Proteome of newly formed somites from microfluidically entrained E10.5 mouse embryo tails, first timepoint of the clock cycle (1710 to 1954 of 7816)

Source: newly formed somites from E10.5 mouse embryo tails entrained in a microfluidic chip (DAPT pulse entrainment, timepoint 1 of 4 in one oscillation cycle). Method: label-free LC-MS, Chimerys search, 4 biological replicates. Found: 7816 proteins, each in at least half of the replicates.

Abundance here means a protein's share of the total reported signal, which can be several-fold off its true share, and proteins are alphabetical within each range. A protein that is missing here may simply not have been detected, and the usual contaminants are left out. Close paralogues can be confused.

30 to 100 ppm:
• Medium-chain specific acyl-CoA dehydrogenase, mitochondrial (Acadm)
• Cytosolic acyl coenzyme A thioester hydrolase (Acot7)
• Mitochondrial inner membrane m-AAA protease component AFG3L2 (Afg3l2)
• A-kinase anchor protein 13 (Akap13)
• RAC-alpha serine/threonine-protein kinase (Akt1)
• Alpha-1,3/1,6-mannosyltransferase ALG2 (Alg2)
• Annexin A7 (Anxa7)
• AP-1 complex subunit beta-1 (Ap1b1)
• ADP-ribosylation factor 5 (Arf5)
• Brefeldin A-inhibited guanine nucleotide-exchange protein 1 (Arfgef1)
• Rho GTPase-activating protein 1 (Arhgap1)
• Rho guanine nucleotide exchange factor 7 (Arhgef7)
• Putative uncharacterized protein (Asl)
• ATP synthase protein 8 (ATP8)
• Basal cell adhesion molecule (Bcam)
• Bcl-2-like protein 13 (Bcl2l13)
• Biorientation of chromosomes in cell division protein 1-like 1 (Bod1l)
• Bromodomain PHD finger transcription factor (Bptf)
• Calcium-binding protein 39 (Cab39)
• E3 ubiquitin-protein ligase CBL-B (Cblb)
• CDKN2A-interacting protein (Cdkn2aip)
• CCAAT/enhancer-binding protein zeta (Cebpz)
• Cofilin-2 (Cfl2)
• Serine/threonine-protein kinase Chk1 (Chek1)
• Anamorsin (Ciapin1)
• CDGSH iron-sulfur domain-containing protein 2 (Cisd2)
• Citron Rho-interacting kinase (Cit)
• ATP-dependent Clp protease proteolytic subunit, mitochondrial (Clpp)
• UMP-CMP kinase (Cmpk1)
• Calponin-2 (Cnn2)
• Centriolin (Cntrl)
• Collagen alpha-2(IV) chain (Col4a2)
• Procollagen galactosyltransferase 1 (Colgalt1)
• Cytochrome c oxidase subunit 7A2, mitochondrial (Cox7a2)
• Oxygen-dependent coproporphyrinogen-III oxidase, mitochondrial (Cpox)
• Cleavage and polyadenylation specificity factor subunit 7 (Cpsf7)
• Csrp1 protein (Csrp1)
• C-terminal-binding protein 1 (Ctbp1)
• CTP synthase 2 (Ctps2)
• Cathepsin B (Ctsb)
• CTTNBP2 N-terminal-like protein (Cttnbp2nl)
• Coxsackievirus and adenovirus receptor homolog (Cxadr)
• Putative uncharacterized protein (Cyb5b)
• 28S ribosomal protein S29, mitochondrial (Dap3)
• DDB1- and CUL4-associated factor 8 (Dcaf8)
• Protocadherin-16 (Dchs1)
• N(G),N(G)-dimethylarginine dimethylaminohydrolase 1 (Ddah1)
• Probable ATP-dependent RNA helicase DDX20 (Ddx20)
• DEAD (Asp-Glu-Ala-Asp) box polypeptide 47 (Ddx47)
• Putative uncharacterized protein (Ddx54)
• Dehydrogenase/reductase SDR family member 1 (Dhrs1)
• DIS3-like exonuclease 2 (Dis3l2)
• Disks large homolog 1 (Dlg1)
• DNA methyltransferase 1-associated protein 1 (Dmap1)
• Polycomb protein EED (Eed)
• Elongation factor-like GTPase 1 (Efl1)
• Eukaryotic translation initiation factor 1 (Eif1)
• Translation initiation factor eIF-2B subunit delta (Eif2b4)
• C230096C10Rik protein (Emc1)
• Putative uncharacterized protein (Emilin1)
• E1A-binding protein p400 (Ep400)
• Ephrin type-B receptor 4 (Ephb4)
• MKIAA1181 protein (Ergic1)
• Exosome complex exonuclease RRP42 (Exosc7)
• MKIAA4065 protein (Ezh2)
• Fatty acid-binding protein, brain (Fabp7)
• Protein FAM136A (Fam136a)
• Protein FAM50A (Fam50a)
• Peptidyl-prolyl cis-trans isomerase FKBP8 (Fkbp8)
• Peptidyl-prolyl cis-trans isomerase FKBP9 (Fkbp9)
• Protein flightless-1 homolog (Flii)
• Ferric-chelate reductase 1 (Frrs1)
• Ferritin heavy chain (Fth1)
• N-acetylgalactosaminyltransferase 7 (Galnt7)
• H/ACA ribonucleoprotein complex subunit (Gar1)
• Glutamine--fructose-6-phosphate aminotransferase [isomerizing] 1 (Gfpt1)
• Gap junction alpha-1 protein (Gja1)
• Glutaminase kidney isoform, mitochondrial (Gls)
• Putative uncharacterized protein (Gnai3)
• Guanine nucleotide-binding protein-like 1 (Gnl1)
• Nucleolar GTP-binding protein 2 (Gnl2)
• Glyoxylate reductase/hydroxypyruvate reductase (Grhpr)
• Glutamate-rich WD repeat-containing protein 1 (Grwd1)
• General transcription factor IIB (Gtf2b)
• General transcription factor IIE subunit 2 (Gtf2e2)
• General transcription factor IIIC, polypeptide 4 (Gtf3c4)
• General transcription factor 3C polypeptide 5 (Gtf3c5)
• Histidine--tRNA ligase, mitochondrial (Hars2)
• Hepatocyte growth factor-regulated tyrosine kinase substrate (Hgs)
• Hsp70-binding protein 1 (Hspbp1)
• Intercellular adhesion molecule 2 (Icam2)
• Immunoglobulin-binding protein 1 (Igbp1)
• Insulin-like growth factor binding protein 5, isoform CRA_a (Igfbp5)
• Phosphatidylinositol 3,4,5-trisphosphate 5-phosphatase 2 (Inppl1)
• Integrator complex subunit 13 (IntS13)
• Integrator complex subunit 3 (Ints3)
• Integrator complex subunit 4 (Ints4)
• Integrator complex subunit 7 (Ints7)
• Integrator complex subunit 9 (Ints9)
• Importin-11 (Ipo11)
• Integrin alpha-V (Itgav)
• Integrin beta (Itgb5)
• Intersectin-1 (Itsn1)
• Protein IWS1 homolog (Iws1)
• Junction plakoglobin (Jup)
• Kinesin-like protein (Kifc5b)
• Keratin, type II cytoskeletal 7 (Krt7)
• La-related protein 4 (Larp4)
• Mitochondrial proton/calcium exchanger protein (Letm1)
• Protein lin-7 homolog C (Lin7c)
• LSM2 homolog, U6 small nuclear RNA associated (S. cerevisiae), isoform CRA_b (Lsm2)
• Mago nashi protein (Magohb)
• Dual specificity mitogen-activated protein kinase kinase 1 (Map2k1)
• N6-Methyl-AMP deaminase (Mapda)
• MAP/microtubule affinity-regulating kinase 3 (Mark3)
• Mini-chromosome maintenance complex-binding protein (Mcmbp)
• NAD-dependent malic enzyme, mitochondrial (Me2)
• Microfibrillar-associated protein 1B (Mfap1b)
• Lactadherin (Mfge8)
• [F-actin]-monooxygenase MICAL1 (Mical1)
• MOB kinase activator 1B (Mob1b)
• U3 small nucleolar ribonucleoprotein protein MPP10 (Mphosph10)
• Large ribosomal subunit protein uL15m (Mrpl15)
• Myeloid-derived growth factor (Mydgf)
• Nuclear receptor co-repressor 1, isoform CRA_a (Ncor1)
• Nuclear distribution protein nudE homolog 1 (Nde1)
• NADH dehydrogenase [ubiquinone] 1 alpha subcomplex subunit 6 (Ndufa6)
• NADH dehydrogenase [ubiquinone] iron-sulfur protein 5 (Ndufs5)
• MKIAA1995 protein (Nek9)
• H/ACA ribonucleoprotein complex subunit 2 (Nhp2)
• Nischarin (Nisch)
• Nucleolar complex protein 2 homolog (Noc2l)
• Histone-lysine N-methyltransferase (Nsd1)
• Nucleoporin Nup37 (Nup37)
• Nuclear pore complex protein Nup88 (Nup88)
• Nucleoredoxin (Nxn)
• Protein kinase C and casein kinase substrate in neurons 2, isoform CRA_a (Pacsin2)
• p21-activated protein kinase-interacting protein 1 (Pak1ip1)
• Paladin (Pald1)
• Poly(rC)-binding protein 4 (Pcbp4)
• Propionyl-Coenzyme A carboxylase, alpha polypeptide, isoform CRA_b (Pcca)
• MCG129810, isoform CRA_c (Pdxdc1)
• Astrocytic phosphoprotein PEA-15 (Pea15)
• Prefoldin 1 (Pfdn1)
• Prefoldin subunit 6 (Pfdn6)
• ATP-dependent 6-phosphofructokinase, muscle type (Pfkm)
• 14 kDa phosphohistidine phosphatase (Phpt1)
• Polyribonucleotide nucleotidyltransferase 1, mitochondrial (Pnpt1)
• DNA polymerase alpha catalytic subunit (Pola1)
• Polymerase delta-interacting protein 2 (Poldip2)
• DNA-directed RNA polymerase I subunit RPA1 (Polr1a)
• DNA-directed RNA polymerase II subunit RPB3 (Polr2c)
• Serine/threonine-protein phosphatase 4 regulatory subunit 2 (Ppp4r2)
• Pre-mRNA-splicing factor 38A (Prpf38a)
• Pre-mRNA-splicing factor 38B (Prpf38b)
• MCG6846, isoform CRA_c (Prpsap1)
• MCG22048, isoform CRA_c (PSME2b)
• Focal adhesion kinase 1 (Ptk2)
• Periodic tryptophan protein 1 homolog (Pwp1)
• Glutamine-rich protein 1 (Qrich1)
• Ras-related protein Rab-6A (Rab6a)
• Rab GTPase-activating protein 1 (Rabgap1)
• Ankycorbin (Rai14)
• Ras-related protein Ral-A (Rala)
• Retinoblastoma-binding protein 5 (Rbbp5)
• RNA-binding protein 12B-B (Rbm12b2)
• E3 ubiquitin-protein ligase RBX1 (Rbx1)
• Reticulocalbin-3 (Rcn3)
• REST corepressor 2 (Rcor2)
• RNA-binding protein Ro60 (RO60)
• RNA polymerase II-associated protein 3 (Rpap3)
• Ribosome production factor 2 homolog (Rpf2)
• Rps6ka1 protein (Rps6ka1)
• Ras-related protein R-Ras2 (Rras2)
• Ras suppressor protein 1 (Rsu1)
• Sorting and assembly machinery component 50 homolog (Samm50)
• Sec1 family domain-containing protein 1 (Scfd1)
• Protein scribble homolog (Scrib)
• Selenoprotein H (Selenoh)
• Selenide, water dikinase 1 (Sephs1)
• Small EDRK-rich factor 2 (Serf2)
• SH3 domain-binding glutamic acid-rich-like protein 3 (Sh3bgrl3)
• SKA complex subunit 3 (Ska3)
• Solute carrier family 12 member 2 (Slc12a2)
• RIKEN cDNA 1810035L17, isoform CRA_a (Slirp)
• Mothers against decapentaplegic homolog 3 (Smad3)
• SWI/SNF-related matrix-associated actin-dependent regulator of chromatin subfamily A containing DEAD/H box 1 (Smarcad1)
• Structural maintenance of chromosomes protein 6 (Smc6)
• U1 small nuclear ribonucleoprotein C (Snrpc)
• Putative uncharacterized protein (Snx3)
• Superoxide dismutase (Sod2)
• Sperm-associated antigen 7 (Spag7)
• Sorcin (Sri)
• Signal recognition particle 14 kDa protein (Srp14)
• Single-stranded DNA binding protein 1 (Ssbp1)
• Putative uncharacterized protein (Ssr1)
• Putative uncharacterized protein (Stau1)
• Serine/threonine-protein kinase 3 (Stk3)
• Spermatid perinuclear RNA-binding protein (Strbp)
• Dolichyl-diphosphooligosaccharide--protein glycosyltransferase subunit STT3B (Stt3b)
• E3 ubiquitin-protein ligase CHIP (Stub1)
• Small ubiquitin-related modifier 1 (Sumo1)
• Putative uncharacterized protein (Surf6)
• Polycomb protein Suz12 (Suz12)
• Tubulin-specific chaperone D (Tbcd)
• TFG protein (Tfg)
• THO complex subunit 5 homolog (Thoc5)
• THO complex subunit 6 homolog (Thoc6)
• Transmembrane 9 superfamily member 4 (Tm9sf4)
• Transmembrane emp24 domain-containing protein 2 (Tmed2)
• 182 kDa tankyrase-1-binding protein (Tnks1bp1)
• Transportin-3 (Tnpo3)
• Trafficking protein particle complex 8 (Trappc8)
• E3 ubiquitin-protein ligase TRIM33 (Trim33)
• Pachytene checkpoint protein 2 homolog (Trip13)
• Telomerase RNA component interacting RNase (Trir)
• tRNA (uracil-5-)-methyltransferase homolog A (Trmt2a)
• Elongation factor Ts, mitochondrial (Tsfm)
• Pre-rRNA-processing protein TSR1 homolog (Tsr1)
• Putative uncharacterized protein (Uap1l1)
• Ubiquitin-associated protein 2 (Ubap2)
• Ubiquitin-conjugating enzyme E2 Z (Ube2z)
• UBX domain-containing protein 1 (Ubxn1)
• UBX domain-containing protein 7 (Ubxn7)
• Uroporphyrinogen decarboxylase (Urod)
• Ubiquitin carboxyl-terminal hydrolase 15 (Usp15)
• Ubiquitin carboxyl-terminal hydrolase 39 (Usp39)
• Ubiquitin carboxyl-terminal hydrolase 4 (Usp4)
• U3 small nucleolar RNA-associated protein 14 homolog A (Utp14a)
• U3 small nucleolar RNA-associated protein 15 homolog (Utp15)
• Putative uncharacterized protein (Utp18)
• Putative uncharacterized protein (Vapb)
• Vacuolar protein sorting-associated protein VTA1 homolog (Vta1)
• WD repeat-containing protein 75 (Wdr75)
• Y-box-binding protein 3 (Ybx3)
• Synaptobrevin homolog YKT6 (Ykt6)
• ATP-dependent zinc metalloprotease YME1L1 (Yme1l1)
• Transcriptional repressor protein YY1 (Yy1)
• Zinc finger and BTB domain-containing protein 11 (Zbtb11)
• RIKEN cDNA 5830416A07, isoform CRA_c (Zc3h18)
• Zinc finger CCCH-type, antiviral 1-like (Zc3hav1l)
• Zinc finger CCHC domain-containing protein 3 (Zcchc3)
• Zinc finger protein 462 (Znf462)
• Zinc finger protein 512 (Znf512)
• Zinc finger protein 516 (Znf516)